## Mus musculus Rmi1 – RecQ-mediated genome instability protein 1 [Q9D4G9]

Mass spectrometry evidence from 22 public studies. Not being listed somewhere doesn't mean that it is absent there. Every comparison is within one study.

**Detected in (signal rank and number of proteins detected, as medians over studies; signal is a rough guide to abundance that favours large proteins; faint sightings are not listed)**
gastruloids [rank 1700 of 5500 (1 study)]
spermatogonia [rank 3200 of 7300 (1 study)]
round spermatids [rank 3400 of 7000 (1 study)]
MutuDC cells [rank 2900 of 5200 (1 study)]
spermatocytes [rank 3600 of 7000 (1 study)]
pluripotent stem cells [rank 3900 of 7000 (1 study)]
embryonic stem cells [rank 4000 of 6800 (5 studies, 3400 to 4300)]
CD8+ T cells [rank 4500 of 6800 (1 study)]
B cells [rank 5100 of 7500 (1 study)]
blood progenitor cells [rank 5400 of 8300 (1 study)]
embryonic fibroblasts [rank 5400 of 7700 (1 study)]

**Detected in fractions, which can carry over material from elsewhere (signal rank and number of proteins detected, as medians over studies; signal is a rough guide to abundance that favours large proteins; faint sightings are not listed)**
embryonic stem cells, chromatin [rank 1000 of 7900 (1 study)]

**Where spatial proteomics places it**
nuclear chromatin [E14TG2a cells]
chromatin [E14TG2a cells]

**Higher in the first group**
activated vs naive — primary B cells from mouse lymph nodes — 2.5-fold (n=3)
LPS and IL-4 (24 h) vs naive — CD19+ B cells sorted from lymph nodes of adult C57BL/6 mice — 2.3-fold (n=3)
anti-CD40 + IL-4 (40 h) vs naive — B cells purified from lymph nodes of adult C57BL/6 mice — 2.2-fold (n=3)
anti-IgM + anti-CD40 (40 h) vs naive — B cells purified from lymph nodes of adult C57BL/6 mice — 2.2-fold (n=3)
anti-IgM + anti-CD40 + IL-4 (40 h) vs naive — B cells purified from lymph nodes of adult C57BL/6 mice — 2-fold (n=3)
anti-IgM + IL-4 (40 h) vs naive — B cells purified from lymph nodes of adult C57BL/6 mice — 2.3-fold (n=3)
CD3/CD28 stimulation for 48 h vs not stimulated, Foxk1 knockout — CD8+ T cells from wild-type mice — 1.8-fold (n=4)

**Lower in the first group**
Myc knockout vs control — splenic follicular B cells from mice, sorted and activated in culture with anti-IgM and IL-4 for 24 h — 1.9-fold (n=3)
TLR9 ligand added vs none, in wild-type B cells stimulated with anti-IgM and anti-CD40 — splenic CD23+ B cells from mice, purified and stimulated in vitro — 1.3-fold (n=4)
TLR9 ligand added vs none, in Rock1 knockout B cells stimulated with anti-IgM and anti-CD40 — splenic CD23+ B cells from mice, purified and stimulated in vitro — 1.5-fold (n=4)
round spermatids vs late diplotene spermatocytes — sorted male germ cells from mouse testis — 1.6-fold (n=3)

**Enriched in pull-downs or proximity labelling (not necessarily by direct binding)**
V5-ETV1 anti-V5 pull-down vs V5 peptide-competed control — anti-V5 immunoprecipitates from mouse embryonic fibroblasts expressing V5-tagged ETV1 — 15-fold (n=2)
full-length ZFP57-TurboID pull-down vs TurboID alone — streptavidin pull-downs of biotinylated proteins from nuclei of mouse embryonic stem cells — 2.1-fold (n=4)
KLF5 antibody pull-down vs IgG control — anti-KLF5 and control IgG immunoprecipitations from mouse E14 embryonic stem cells — quantified only in ESC KLF5 (n=3)
anti-TBL1XR1 pull-down vs anti-FLAG control pull-down — anti-TBL1XR1 pull-downs from mouse MIN6 insulinoma cells vs anti-FLAG control pull-downs from mouse MIN6 insulinoma cells — 2.3-fold (n=4)

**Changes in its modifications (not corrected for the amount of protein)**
S225 phosphorylation (Q9D4G9): etoposide (0.5 µM, 4 h) vs untreated — mouse embryonic stem cells grown in SILAC medium — 3.5-fold lower (n=2)